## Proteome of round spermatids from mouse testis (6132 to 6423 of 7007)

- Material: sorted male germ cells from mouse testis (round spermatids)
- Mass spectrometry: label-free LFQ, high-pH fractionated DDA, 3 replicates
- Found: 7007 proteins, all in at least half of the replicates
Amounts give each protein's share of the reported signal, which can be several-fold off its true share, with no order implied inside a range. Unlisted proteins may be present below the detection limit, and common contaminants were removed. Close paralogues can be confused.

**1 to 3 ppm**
- Abcc1
- Abcg2
- Abhd17c
- Abl1
- Abracl
- Abtb2
- Acaa1b
- Acacb
- Adam3
- Adarb1
- Ago3
- Aif1
- Akr1b7
- Alkbh1
- Alyref2
- Amotl1
- Araf
- Arhgap25
- Arid4a
- Asap2
- Bahcc1
- Bard1
- Brms1
- Btrc
- Cant1
- Caps2
- Casp6
- Casp7
- Catip
- Ccdc167
- Ccer1
- Ccnt1
- Cdc42bpa
- Cdc42bpg
- Cdc42ep1
- Cdkn2aipnl
- Cenph
- Cep104
- Cep126
- Cep57
- Cfap157
- Chn2
- Chpt1
- Cib1
- CIMAP1C
- Clcn3
- Clcn5
- Clspn
- Cnnm2
- Cntln
- Coa5
- Cpeb1
- Cxxc5
- Dcaf15
- Dcun1d4
- Dcxr
- Ddx3x
- Ddx55
- Dennd4b
- Dnajb5
- Dnd1
- Dnmt3l
- Dstyk
- Dusp12
- Eef2kmt
- Ehd3
- Eif4ebp1
- Emc6
- Eml2
- Eml3
- Enkur
- Entpd2
- Exoc6
- Fam227b
- Fam234b
- Fam83g
- Fastkd1
- Fbxo15
- Fem1aa/Fem1al
- Fkbp10
- Fktn
- Fnbp1l
- Galnt1
- Galnt10
- Gan
- Gcdh
- Gla
- Glce
- Gnaq
- Gne
- Gng10
- Gng13
- Gps2
- Gpt2
- Gramd4
- Gsta3
- Gtpbp6
- Heg1
- Hsd3b1
- Hsdl1
- Hus1b
- Ice1
- Igf2bp2
- Iho1
- Inpp5f
- Ints15
- Kdm4d
- Kif1c
- Kif24
- Kif7
- Klc3
- Klhl25
- Krcc1
- Lcmt2
- Limk1
- Lin7a
- Lrch2
- Lrrc43
- Mak16
- Map1a
- Map3k1
- Map3k2
- Map7d1
- Mapkap1
- Mapkapk2
- Masp2
- Mast2
- Max
- Mbd2
- Mccc2
- Mcoln1
- Mex3c
- Mgme1
- Mical2
- Micu1
- Mink1
- Mlxip
- Mmadhc
- Mme
- Mrps18c
- Msi2
- Mterf1a/Mterf1b
- Mterf4
- Mtf2
- Mtmr1
- Mtmr7
- Mtrr
- Mtus1
- Mul1
- Nbr1
- Ncoa1
- Ndrg1
- Ndst2
- Nfkbil1
- Nhp2
- Nkrf
- Nlrp4a
- Noc2l
- Nol12
- Nptn
- Nqo2
- Nr3c1
- Nt5m
- Nthl1
- Nudt11/Nudt10
- Nudt17
- Ormdl3
- P4htm
- Pabir1
- Patj
- Pbx3
- Pbxip1
- Pccb
- Pdcl
- Pdlim1
- Peg3
- Phc2
- Phf13
- Phf23
- Phospho1
- Pik3r2
- Pkn1
- Pla2g15
- Plekha2
- Poglut1
- Pop7
- Ppp1r14a
- Ptcd1
- Ptcd2
- Ptdss1
- Ptprf
- Pts
- Pum2
- Pus7l
- Q24JP4, Uncharacterized protein C5orf47 homolog
- Q80ZQ3, Uncharacterized protein C8orf74 homolog
- Q9D2X8, Uncharacterized protein C8orf76 homolog
- R3hdm2
- Rab11a
- Rab12
- Rad51d
- Rad54l2
- Rasa3
- Rbm38
- Rbpms2
- Repin1
- Rmdn2
- Rmnd1
- Rnf168
- RO60
- Rps6kb1
- Rps6kb2
- Rpusd4
- Rsl24d1
- Rsph14
- Rspry1
- Rundc3b
- Rusc2
- Rxylt1
- Samd8
- Scnm1
- Serac1
- Sfmbt2
- Sfxn1
- Sgcb
- Siah1b/Siah1a
- Sik2
- Ska1
- Slc16a10
- Slc25a42
- Slc30a1
- Slc4a8
- Smad5
- Smpd1
- Spata7
- Sphk2
- Spidr
- Spty2d1
- St7
- Stag2
- Stat5a
- Stk16
- Stk3
- Sts
- Susd2
- Tanc2
- Tbc1d24
- Tbrg1
- Tepsin
- Them6
- Thg1l
- Timm17a
- Tmco3
- Tmem192
- Tmem35b
- Tmem39b
- Tnfaip2
- Tnks/Tnks2
- Togaram1
- Tor3a
- Tpk1
- Tpmt
- Traf7
- Troap
- Tsen2
- Tspyl4
- Tube1
- Tubgcp6
- Ubp1
- Ubqln3
- Ufsp1
- Ulk1
- Ulk3
- Upp1
- Usp37
- Usp45
- Utp23
- Vps8
- Wdsub1
- Wipi1
- Wwp2
- Xlr3a
- Yju2
- Zbtb33
- Zhx1
- Zmym5
- Zmynd19
- Znf22
- Znf574
- Znf787
- Znhit6
- Zrsr2